Ankle2, Ankyrin repeat and LEM domain-containing protein 2 in Rattus norvegicus [Q7TP65]

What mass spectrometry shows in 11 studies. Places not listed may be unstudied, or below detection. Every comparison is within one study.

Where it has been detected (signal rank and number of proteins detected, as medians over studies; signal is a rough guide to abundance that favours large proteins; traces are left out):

- heart primordium  rank 2300 of 7200 (1 study)
- primitive heart tube  rank 2500 of 7100 (1 study)
- R28 cells  rank 2100 of 4200 (1 study)
- INS-1E cells  rank 3900 of 10000 (1 study)
- spermatids  rank 2700 of 4200 (1 study)
- Sertoli cells  rank 3000 of 4400 (1 study)
- spermatocytes  rank 3000 of 4300 (1 study)
- neurointermediate lobe of pituitary  rank 4200 of 7400 (2 studies, 4100 to 4200)
- NR8383 cells  rank 4100 of 6000 (1 study)
- bone marrow mesenchymal stromal cells  rank 4600 of 7300 (1 study)
- heart  rank 4600 of 6700 (1 study)

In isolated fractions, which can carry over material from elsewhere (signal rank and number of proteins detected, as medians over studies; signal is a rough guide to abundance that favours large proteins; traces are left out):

- L6 myoblasts, membranes  rank 1100 of 6200 (1 study)
- INS-1E cells, membranes  rank 2100 of 9300 (1 study)

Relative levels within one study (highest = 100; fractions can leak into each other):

- fractions of INS-1E cells: membranes 100, whole 43, cytoplasm 27, nucleus 21

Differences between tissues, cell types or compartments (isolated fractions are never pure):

- cytoplasm vs total lysate [Rattus norvegicus INS-1E cells]: 2× lower (n=3)
- membrane fraction vs total lysate [Rattus norvegicus INS-1E cells]: 1.9× higher (n=3)
- nucleus vs total lysate [Rattus norvegicus INS-1E cells]: 2.2× lower (n=3)

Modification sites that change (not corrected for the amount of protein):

- S679 phosphorylation (Q7TP65): thapsigargin vs untreated [differentiated rat L6 myotubes]: 1.7× higher (n=4)